## NUDT3 (Nudix hydrolase 3) in Chlorocebus sabaeus

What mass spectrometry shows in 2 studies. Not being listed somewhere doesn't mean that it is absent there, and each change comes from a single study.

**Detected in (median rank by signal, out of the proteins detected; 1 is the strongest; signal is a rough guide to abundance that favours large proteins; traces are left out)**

COS-7 cells; no. 4100 of 7900 (1 study)
Vero E6 cells (Chlorocebus sabaeus with Severe acute respiratory syndrome coronavirus 2); no. 3700 of 6100 (1 study)
Vero E6 cells; no. 4000 of 6100 (1 study)